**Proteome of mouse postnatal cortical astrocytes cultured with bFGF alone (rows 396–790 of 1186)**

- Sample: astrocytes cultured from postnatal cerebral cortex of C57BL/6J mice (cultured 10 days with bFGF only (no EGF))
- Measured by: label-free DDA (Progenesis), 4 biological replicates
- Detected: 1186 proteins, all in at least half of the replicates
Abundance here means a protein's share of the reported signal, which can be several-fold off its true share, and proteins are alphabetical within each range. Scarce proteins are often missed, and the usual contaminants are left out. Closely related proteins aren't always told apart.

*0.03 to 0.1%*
3-ketoacyl-CoA thiolase, mitochondrial (Acaa2); Actin-related protein 2/3 complex subunit 2 (Arpc2); D-beta-hydroxybutyrate dehydrogenase, mitochondrial (Bdh1); Calumenin (Calu); Alpha-crystallin B chain (Cryab); Cysteine and glycine-rich protein 1 (Csrp1); ATP-dependent RNA helicase DDX1 (Ddx1); Spliceosome RNA helicase Ddx39b (Ddx39b); Destrin (Dstn); Eukaryotic translation initiation factor 4H (Eif4h); MGI Symbol (Glg1); Guanine nucleotide-binding protein G(I)/G(S)/G(T) subunit beta-1 (Gnb1); Glypican-4 (Gpc4/Gpc6); Histone H4 (H4c1); 10 kDa heat shock protein, mitochondrial (Hspe1); MGI Symbol (Lrp1); Leucine-rich repeat-containing protein 59 (Lrrc59); C-1-tetrahydrofolate synthase, cytoplasmic (Mthfd1); MGI Symbol (Myl12a); Proliferation-associated protein 2G4 (Pa2g4); Phosphoglucomutase-1 (Pgm1); 26S proteasome regulatory subunit 4 (Psmc1); Ras-related protein Rab-5C (Rab5c); Large ribosomal subunit protein uL22 (Rpl17); Large ribosomal subunit protein eL19 (Rpl19); Small ribosomal subunit protein eS10 (Rps10); Small ribosomal subunit protein uS17 (Rps11); Reticulon-4 (Rtn4); Splicing factor, proline- and glutamine-rich (Sfpq); Spermidine synthase (Srm).
Translocon-associated protein subunit alpha (Ssr1); Transmembrane emp24 domain-containing protein 10 (Tmed10); Ubiquitin-conjugating enzyme E2 N (Ube2n/Ube2t).

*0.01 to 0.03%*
4-aminobutyrate aminotransferase, mitochondrial (Abat); ATP-binding cassette sub-family D member 3 (Abcd3); 3-ketoacyl-CoA thiolase A, peroxisomal (Acaa1a/Acaa1b); Medium-chain specific acyl-CoA dehydrogenase, mitochondrial (Acadm); ATP-citrate synthase (Acly); Acyl-coenzyme A thioesterase 1 (Acot1/Acot2/Acot4/…); Peroxisomal acyl-coenzyme A oxidase 1 (Acox1); Medium-chain acyl-CoA ligase ACSF2, mitochondrial (Acsf2); Alpha-centractin (Actr1a); Beta-adducin (Add2); Gamma-adducin (Add3); Adenylosuccinate synthetase isozyme 2 (Adss2); S-adenosylhomocysteine hydrolase-like protein 1 (Ahcyl1/Alkbh8); MGI Symbol (Ahnak2); Apoptosis-inducing factor 1, mitochondrial (Aifm1); Adenylate kinase isoenzyme 1 (Ak1); Adenylate kinase 2, mitochondrial (Ak2); GTP:AMP phosphotransferase AK3, mitochondrial (Ak3).
Aldo-keto reductase family 1 member A1 (Akr1a1); Aldehyde dehydrogenase 1A1 (Aldh1a1/Aldh1a7); Methylmalonate-semialdehyde/malonate-semialdehyde dehydrogenase [acylating], mitochondrial (Aldh6a1); THO complex subunit 4 (Alyref); Ankyrin-2 (Ank2); Acidic leucine-rich nuclear phosphoprotein 32 family member B (Anp32b); Annexin A4 (Anxa4); Annexin A6 (Anxa6); AP-1 complex subunit beta-1 (Ap1b1); MGI Symbol (Ap2a1); DNA repair nuclease/redox regulator APEX1 (Apex1); Apolipoprotein E (Apoe); Coatomer subunit delta (Arcn1); ADP-ribosylation factor 3 (Arf3/Arf2); ADP-ribosylation factor 4 (Arf4); ADP-ribosylation factor-like protein 3 (Arl3); PRA1 family protein 3 (Arl6ip5); Actin-related protein 2/3 complex subunit 1B (Arpc1b).
Actin-related protein 2/3 complex subunit 4 (Arpc4); Actin-related protein 2/3 complex subunit 5 (Arpc5); MGI Symbol (Arvcf); Aspartyl/asparaginyl beta-hydroxylase (Asph); Bifunctional purine biosynthesis protein ATIC (Atic); ATP synthase F(1) complex subunit delta, mitochondrial (Atp5f1d); MGI Symbol (Atp5j2); ATP synthase peripheral stalk subunit b, mitochondrial (Atp5pb); Ataxin-10 (Atxn10); BAG family molecular chaperone regulator 3 (Bag3); Brain acid soluble protein 1 (Basp1); Apoptosis regulator BAX (Bax); Bleomycin hydrolase (Blmh); Transcription factor BTF3 (Btf3); Complement C3 (C3); Calcium/calmodulin-dependent protein kinase type II subunit delta (Camk2d); MGI Symbol (Capg); Calpain small subunit 1 (Capns1).
Catalase (Cat); Caveolin-1 (Cav1); MGI Symbol (Cbx3); CD109 antigen (Cd109); MGI Symbol (Cd44); CD9 antigen (Cd9); Hsp90 co-chaperone Cdc37 (Cdc37); Protein CDV3 (Cdv3); Cofilin-2 (Cfl2); MICOS complex subunit Mic19 (Chchd3); CDGSH iron-sulfur domain-containing protein 1 (Cisd1); Putative lipid scramblase CLPTM1 (Clptm1); MGI Symbol (Cmpk1); Calponin-2 (Cnn2); Protein canopy homolog 2 (Cnpy2); MGI Symbol (Copa); Coatomer subunit beta (Copb1); Coatomer subunit beta' (Copb2).
Coatomer subunit epsilon (Cope); Coatomer subunit gamma-1 (Copg1); Coronin-1B (Coro1b); Coronin-1C (Coro1c); Copine-3 (Cpne3/Cpne5); Carnitine O-palmitoyltransferase 1, liver isoform (Cpt1a); Cysteine-rich protein 2 (Crip2); Adapter molecule crk (Crk); Peroxisomal carnitine O-octanoyltransferase (Crot); Cold shock domain-containing protein E1 (Csde1); Exportin-2 (Cse1l); Casein kinase II subunit alpha (Csnk2a1); Casein kinase II subunit beta (Csnk2b); Cystatin-C (Cst3); CTP synthase 1 (Ctps1/Ctps2); MGI Symbol (Ctsa); MGI Symbol (Cyb5); Cytochrome c1, heme protein, mitochondrial (Cyc1).
Dystroglycan 1 (Dag1); Drebrin-like protein (Dbnl); Serine/threonine-protein kinase DCLK1 (Dclk1/Nid2); MGI Symbol (Dctn1); Putative hydrolase DDAH2 (Ddah2); DNA damage-binding protein 1 (Ddb1); 2,4-dienoyl-CoA reductase [(3E)-enoyl-CoA-producing], mitochondrial (Decr1); Dihydrolipoyllysine-residue acetyltransferase component of pyruvate dehydrogenase complex, mitochondrial (Dlat); DnaJ homolog subfamily A member 1 (Dnaja1); DnaJ homolog subfamily B member 11 (Dnajb11); Dynamin-3 (Dnm3/Dnm1/Dnm2); Dipeptidyl peptidase 3 (Dpp3); Cytoplasmic dynein 1 light intermediate chain 1 (Dync1li1); Dynein light chain 2, cytoplasmic (Dynll2); Enoyl-CoA hydratase, mitochondrial (Echs1); Elongation factor 1-alpha 2 (Eef1a2); MGI Symbol (Eef1d); EF-hand domain-containing protein D1 (Efhd1).
EH domain-containing protein 1 (Ehd1); Eukaryotic translation initiation factor 1A, X-chromosomal (Eif1ax/Eif1a); Eukaryotic translation initiation factor 2 subunit 2 (Eif2s2); Eukaryotic translation initiation factor 2 subunit 3, X-linked (Eif2s3x/Eif2s3y); Eukaryotic translation initiation factor 3 subunit A (Eif3a); Eukaryotic translation initiation factor 3 subunit B (Eif3b); Eukaryotic translation initiation factor 3 subunit C (Eif3c); Eukaryotic translation initiation factor 3 subunit D (Eif3d); Eukaryotic translation initiation factor 3 subunit E (Eif3e); Eukaryotic translation initiation factor 3 subunit G (Eif3g); Eukaryotic initiation factor 4A-II (Eif4a2); Eukaryotic translation initiation factor 4 gamma 1 (Eif4g1); Eukaryotic translation initiation factor 5 (Eif5); Eukaryotic translation initiation factor 6 (Eif6); ELAV-like protein 1 (Elavl1); Elongin-C (Eloc); Mammalian ependymin-related protein 1 (Epdr1); Enhancer of rudimentary homolog (Erh).
Endoplasmic reticulum resident protein 29 (Erp29); Endoplasmic reticulum resident protein 44 (Erp44); Electron transfer flavoprotein-ubiquinone oxidoreductase, mitochondrial (Etfdh); Farnesyl pyrophosphate synthase (Fdps); Fermitin family homolog 2 (Fermt2); Peptidyl-prolyl cis-trans isomerase FKBP10 (Fkbp10); Peptidyl-prolyl cis-trans isomerase FKBP1A (Fkbp1a); Peptidyl-prolyl cis-trans isomerase FKBP4 (Fkbp4); Ferritin heavy chain (Fth1); Ras GTPase-activating protein-binding protein 1 (G3bp1); Glycine--tRNA ligase (Gars1); Trifunctional purine biosynthetic protein adenosine-3 (Gart); Glutamine amidotransferase-like class 1 domain-containing protein 3, mitochondrial (Gatd3); Gap junction alpha-1 protein (Gja1); Glyoxalase domain-containing protein 4 (Glod4); Glutaredoxin-3 (Glrx3); MGI Symbol (Gm10132); Ganglioside GM2 activator (Gm2a).
MGI Symbol (Gm8394); GMP synthase [glutamine-hydrolyzing] (Gmps); Golgi reassembly-stacking protein 2 (Gorasp2); Aspartate aminotransferase, cytoplasmic (Got1); MGI Symbol (Grm5); Glutathione S-transferase A4 (Gsta4); Glutathione S-transferase Mu 5 (Gstm5); Histone H1.3 (H1-3); Hepatoma-derived growth factor (Hdgf); Hepatic and glial cell adhesion molecule (Hepacam); Heme oxygenase 1 (Hmox1); Heterogeneous nuclear ribonucleoprotein H (Hnrnph1); Heterogeneous nuclear ribonucleoprotein H2 (Hnrnph2); MGI Symbol (Hnrnpr); Heterogeneous nuclear ribonucleoprotein U-like protein 2 (Hnrnpul2); MGI Symbol (Hsd17b10); Heat shock protein beta-1 (Hspb1); Heat shock protein 105 kDa (Hsph1).
MGI Symbol (Ide); MGI Symbol (Idh3b); MGI Symbol (Idi1); Insulin-like growth factor-binding protein 2 (Igfbp2); Interleukin enhancer-binding factor 2 (Ilf2); Interleukin enhancer-binding factor 3 (Ilf3); MGI Symbol (Impa1); Integrin alpha-V (Itgav); Inosine triphosphate pyrophosphatase (Itpa); Isovaleryl-CoA dehydrogenase, mitochondrial (Ivd); Lysine--tRNA ligase (Kars1); KH domain-containing, RNA-binding, signal transduction-associated protein 1 (Khdrbs1/Khdrbs3); Far upstream element-binding protein 2 (Khsrp); Kinesin-1 heavy chain (Kif5b/Kif5c/Kif5a); Lysosome-associated membrane glycoprotein 1 (Lamp1); Lysosome-associated membrane glycoprotein 2 (Lamp2); Cytosol aminopeptidase (Lap3); Leucine--tRNA ligase, cytoplasmic (Lars1).
LIM and SH3 domain protein 1 (Lasp1); Legumain (Lgmn); LIM and calponin homology domains-containing protein 1 (Limch1/Folh1); Lipoma-preferred partner homolog (Lpp); Alpha-2-macroglobulin receptor-associated protein (Lrpap1); Latexin (Lxn); Protein LZIC (Lzic); MGI Symbol (Manf); Amine oxidase [flavin-containing] A (Maoa); MGI Symbol (Map1a); S-adenosylmethionine synthase isoform type-2 (Mat2a); NAD-dependent malic enzyme, mitochondrial (Me2); Macrophage migration inhibitory factor (Mif); Malectin (Mlec); S-methyl-5'-thioadenosine phosphorylase (Mtap); Myotrophin (Mtpn); Myelin expression factor 2 (Myef2); Myosin regulatory light polypeptide 9 (Myl9).
Nucleosome assembly protein 1-like 4 (Nap1l4); Protein NDRG1 (Ndrg1); NADH dehydrogenase [ubiquinone] 1 alpha subcomplex subunit 10, mitochondrial (Ndufa10); MGI Symbol (Ndufa4); MGI Symbol (Ndufa9); NADH dehydrogenase [ubiquinone] 1 beta subcomplex subunit 10 (Ndufb10); NADH dehydrogenase [ubiquinone] iron-sulfur protein 2, mitochondrial (Ndufs2); NADH dehydrogenase [ubiquinone] iron-sulfur protein 3, mitochondrial (Ndufs3); NADH dehydrogenase [ubiquinone] iron-sulfur protein 8, mitochondrial (Ndufs8); NADH dehydrogenase [ubiquinone] flavoprotein 1, mitochondrial (Ndufv1); E3 ubiquitin-protein ligase NEDD4 (Nedd4); Nucleoside diphosphate kinase A (Nme1); Glycylpeptide N-tetradecanoyltransferase 1 (Nmt1); NPC intracellular cholesterol transporter 2 (Npc2); NSFL1 cofactor p47 (Nsfl1c); Nuclear transport factor 2 (Nutf2); 2-oxoglutarate dehydrogenase complex component E1 (Ogdh); Ubiquitin thioesterase OTUB1 (Otub1).
MGI Symbol (Pabpc1); Polyadenylate-binding protein 1 (Pabpc1); Platelet-activating factor acetylhydrolase IB subunit beta (Pafah1b1); Bifunctional phosphoribosylaminoimidazole carboxylase/phosphoribosylaminoimidazole succinocarboxamide synthetase (Paics); Serine/threonine-protein kinase PAK 2 (Pak2); Alpha-parvin (Parva/Parvb); Prenylcysteine oxidase 1 (Pcyox1); 28 kDa heat- and acid-stable phosphoprotein (Pdap1); Pyruvate dehydrogenase E1 component subunit alpha, somatic form, mitochondrial (Pdha1); Profilin-2 (Pfn2); 6-phosphogluconolactonase (Pgls); Membrane-associated progesterone receptor component 1 (Pgrmc1); MGI Symbol (Phb); Prohibitin-2 (Phb2); Phosphatidylinositol transfer protein alpha isoform (Pitpna); Putative phospholipase B-like 2 (Plbd2); Multifunctional procollagen lysine hydroxylase and glycosyltransferase LH3 (Plod3/Plod1); Phospholipid phosphatase 3 (Plpp3).
Plastin-3 (Pls3); MGI Symbol (Pnp); NADPH--cytochrome P450 reductase (Por); Serine/threonine-protein phosphatase PP1-alpha catalytic subunit (Ppp1ca/Ppp1cc); Protein phosphatase 1 regulatory subunit 12A (Ppp1r12a/Ppp1r12b); Protein phosphatase 3 catalytic subunit alpha (Ppp3ca/Ppp3cc); Palmitoyl-protein thioesterase 1 (Ppt1); Prolyl endopeptidase (Prep); Protein kinase C beta type (Prkcb/Prkcg); MGI Symbol (Prmt1); Pre-mRNA-processing factor 19 (Prpf19); Proteasome subunit alpha type-1 (Psma1); Proteasome subunit alpha type-2 (Psma2); Proteasome subunit alpha type-6 (Psma6); Proteasome subunit beta type-1 (Psmb1); Proteasome subunit beta type-3 (Psmb3); Proteasome subunit beta type-4 (Psmb4); MGI Symbol (Psmc3).
26S proteasome regulatory subunit 6B (Psmc4); 26S proteasome regulatory subunit 8 (Psmc5); 26S proteasome non-ATPase regulatory subunit 12 (Psmd12); 26S proteasome non-ATPase regulatory subunit 2 (Psmd2); 26S proteasome non-ATPase regulatory subunit 3 (Psmd3); MGI Symbol (Psme1); Prostaglandin reductase 1 (Ptgr1); Prothymosin alpha (Ptma); Transcriptional activator protein Pur-alpha (Pura); Transcriptional regulator protein Pur-beta (Purb/Slc32a1); KH domain-containing RNA-binding protein QKI (Qki); Ras-related protein Rab-10 (Rab10); Ras-related protein Rab-14 (Rab14/Rab8a); MGI Symbol (Rab18); Ras-related protein Rab-2A (Rab2a); Ras-related protein Rab-5A (Rab5a); Ras-related protein Rab-6A (Rab6a/Rab6b); UV excision repair protein RAD23 homolog B (Rad23b).
Ras-related protein Ral-B (Ralb/Rala); Ras-related protein Rap-1b (Rap1b/Rap1a); Rap1 GTPase-GDP dissociation stimulator 1 (Rap1gds1); RNA-binding protein 3 (Rbm3); RNA binding motif protein, X-linked-like-1 (Rbmxl1); Radixin (Rdx); MGI Symbol (Reep5); Rho-associated protein kinase 1 (Rock1); Large ribosomal subunit protein uL16 (Rpl10/Rpl10l); Large ribosomal subunit protein uL13 (Rpl13a); Large ribosomal subunit protein eL14 (Rpl14); Large ribosomal subunit protein eL21 (Rpl21); Large ribosomal subunit protein uL14 (Rpl23); Large ribosomal subunit protein eL31 (Rpl31); Large ribosomal subunit protein uL2 (Rpl8); Small ribosomal subunit protein uS15 (Rps13); Small ribosomal subunit protein uS19 (Rps15); Small ribosomal subunit protein uS8 (Rps15a).
Small ribosomal subunit protein uS9 (Rps16); Small ribosomal subunit protein uS10 (Rps20); Small ribosomal subunit protein uS12 (Rps23); Small ribosomal subunit protein eS24 (Rps24); Small ribosomal subunit protein eS27 (Rps27); Ubiquitin-ribosomal protein eS31 fusion protein (Rps27a); Small ribosomal subunit protein eS27-like (Rps27l); Small ribosomal subunit protein eS28 (Rps28); Small ribosomal subunit protein uS4 (Rps9); Ras-related protein R-Ras (Rras/Rras2); RNA-splicing ligase RtcB homolog (Rtcb); Reticulon-3 (Rtn3); RNA transcription, translation and transport factor protein (RTRAF); Scaffold attachment factor B1 (Safb/Safb2); Serine--tRNA ligase, cytoplasmic (Sars1); Lysosome membrane protein 2 (Scarb2); Sterol carrier protein 2 (Scp2); Succinate dehydrogenase [ubiquinone] iron-sulfur subunit, mitochondrial (Sdhb).
Protein SEC13 homolog (Sec13); Vesicle-trafficking protein SEC22b (Sec22b); Protein transport protein Sec23A (Sec23a/Sec23b); Septin-11 (Septin11/Septin6); Septin-8 (Septin8); SERPINE1 mRNA-binding protein 1 (Serbp1); MGI Symbol (Serpinb6a); Sideroflexin-5 (Sfxn5); Sphingosine-1-phosphate lyase 1 (Sgpl1); Adapter Sh3bgrl (Sh3bgrl); Serine hydroxymethyltransferase, mitochondrial (Shmt2); Monocarboxylate transporter 1 (Slc16a1); Amino acid transporter heavy chain SLC3A2 (Slc3a2); Electrogenic sodium bicarbonate cotransporter 1 (Slc4a4); U5 small nuclear ribonucleoprotein 200 kDa helicase (Snrnp200); Small nuclear ribonucleoprotein Sm D1 (Snrpd1); Small nuclear ribonucleoprotein Sm D3 (Snrpd3); Superoxide dismutase [Mn], mitochondrial (Sod2).
MGI Symbol (Sorbs1); Sorbin and SH3 domain-containing protein 2 (Sorbs2); SPARC (Sparc); Signal recognition particle subunit SRP68 (Srp68); Serine/arginine-rich splicing factor 2 (Srsf2); Lupus La protein homolog (Ssb); Translocon-associated protein subunit delta (Ssr4); Signal transducer and activator of transcription 3 (Stat3); Stomatin (Stom); Serine-threonine kinase receptor-associated protein (Strap); Activated RNA polymerase II transcriptional coactivator p15 (Sub1); Succinate--CoA ligase [ADP-forming] subunit beta, mitochondrial (Sucla2); Succinate--CoA ligase [GDP-forming] subunit beta, mitochondrial (Suclg2); Surfeit locus protein 4 (Surf4); TAR DNA-binding protein 43 (Tardbp); MGI Symbol (Tm9sf3); Transmembrane protein 43 (Tmem43); Tropomyosin beta chain (Tpm2).
MGI Symbol (Tra2b); Translin (Tsn); Thiosulfate sulfurtransferase (Tst); Tubulin alpha-1A chain (Tuba1a/Tuba3a); Tubulin alpha-1C chain (Tuba1c/Tuba8); Tubulin alpha chain-like 3 (Tubal3); Tubulin beta-2A chain (Tubb2a); Tubulin beta-3 chain (Tubb3); MGI Symbol (Txnl1); MGI Symbol (U2af2); SUMO-activating enzyme subunit 2 (Uba2); Ubiquitin-conjugating enzyme E2 variant 1 (Ube2v1/Ube2v2); Cytochrome b-c1 complex subunit Rieske, mitochondrial (Uqcrfs1); Ubiquitin carboxyl-terminal hydrolase 14 (Usp14); Vesicle-associated membrane protein-associated protein A (Vapa); von Willebrand factor A domain-containing protein 5A (Vwa5a); MGI Symbol (Xpnpep1); MGI Symbol (Xpo1).
Y-box-binding protein 1 (Ybx1); MGI Symbol (Zyx).